# Chlamydomonas reinhardtii CHLRE_02g095121v5 (RNA-binding S4 domain-containing protein)

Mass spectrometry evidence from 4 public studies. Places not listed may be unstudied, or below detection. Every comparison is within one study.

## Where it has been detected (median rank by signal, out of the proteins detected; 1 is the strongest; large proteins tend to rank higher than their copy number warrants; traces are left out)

cultured cells: no. 3300 of 7100 (3 studies, 1600 to 4400)

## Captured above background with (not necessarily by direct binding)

anti-HA pull-downs from Chlamydomonas reinhardtii cells; HA-tagged uL5 pull-down (chloramphenicol) vs untagged control pull-down: 13× (n=3)
anti-HA pull-downs from Chlamydomonas reinhardtii cells; HA-tagged uS3 pull-down (chloramphenicol) vs wild-type untagged control pull-down: quantified only in uS3 chloramphenicol (n=3)